Title: Sodium channel protein type 8 subunit alpha (Scn8a) in Mus musculus

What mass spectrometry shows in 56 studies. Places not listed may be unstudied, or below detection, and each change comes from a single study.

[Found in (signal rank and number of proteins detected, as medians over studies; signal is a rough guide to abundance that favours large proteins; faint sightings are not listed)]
  dentate gyrus granule cell layer: rank 1500 of 3700 (1 study)
  hippocampal CA pyramidal cell layer: rank 1500 of 3800 (1 study)
  corpus callosum: rank 2100 of 5100 (2 studies, 1400 to 2800)
  striatum: rank 2700 of 7200 (4 studies, 1600 to 3300)
  thalamus: rank 3200 of 8800 (1 study)
  prefrontal cortex: rank 3200 of 6200 (3 studies, 2800 to 3400)
  brain: rank 3400 of 6400 (18 studies, middle half 3100 to 3600)
  dentate gyrus: rank 2900 of 4700 (1 study)
  hippocampus: rank 3500 of 6500 (13 studies, middle half 2600 to 4100)
  cortex: rank 3500 of 6700 (1 study)
  cerebral cortex: rank 3600 of 6900 (6 studies, 3000 to 4900)
  cerebellum: rank 3600 of 6600 (3 studies, 1200 to 3900)
  forebrain: rank 3800 of 7600 (1 study)
  cortical neurons: rank 4800 of 8600 (1 study)
  liver: rank 5600 of 11000 (1 study)
  dorsal root ganglion: rank 5200 of 8800 (2 studies, 3800 to 6600)
  hippocampal neurons: rank 5500 of 8000 (1 study)
  kidney: rank 6400 of 11000 (1 study)

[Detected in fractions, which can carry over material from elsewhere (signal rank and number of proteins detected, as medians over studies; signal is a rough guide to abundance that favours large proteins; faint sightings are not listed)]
  striatum, synaptosomes: rank 1400 of 7800 (1 study)
  brain, extracellular vesicles: rank 1000 of 3700 (1 study)

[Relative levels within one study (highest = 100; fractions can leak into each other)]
  brain 100, liver 42, kidney 29
  fractions of neural stem cells: cytosol 100, whole 44, nucleus 18

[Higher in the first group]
  4 weeks vs 1 week of age [brain of C57BL/6J mice]: 2.5× (n=9)

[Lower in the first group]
  lysolecithin lesion at 14 dpi vs no injection [corpus callosum of mice]: 1.6× (n=5)

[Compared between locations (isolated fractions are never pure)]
  kidney vs brain [Mus musculus]: 10× lower (n=2)
  kidney vs brain [Mus musculus]: 3.5× lower (n=2)
  liver vs brain [Mus musculus]: 8.7× lower (n=2)
  liver vs brain [Mus musculus]: 2.4× lower (n=2)
  nucleus vs whole cell input [mouse neural stem cells]: 2.4× lower (n=4)
  nucleus vs cytosol [mouse neural stem cells]: 5.3× lower (n=4)

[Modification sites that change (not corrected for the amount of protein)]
  S567 phosphorylation (Q9WTU3): TrkC D240A;D242A knock-in vs wild type [cortex of 4-6 week-old mice]: 1.5× higher (n=4)